**5576744 – Ribosomal protein L19, Aedes aegypti [Q1HR74]**

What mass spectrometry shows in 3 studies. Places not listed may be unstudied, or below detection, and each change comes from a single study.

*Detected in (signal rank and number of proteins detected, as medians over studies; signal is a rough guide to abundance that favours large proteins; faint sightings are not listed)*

• Aag-2 cells (Aedes aegypti with Chikungunya virus) | #49 of 1300 (1 study)
• Aag-2 cells | #100 of 1400 (1 study)
• larva | #170 of 860 (1 study)
• testis (Aedes aegypti with Wolbachia pipientis) | #560 of 2400 (1 study)
• embryo (Aedes aegypti with Wolbachia pipientis) | #370 of 1000 (1 study)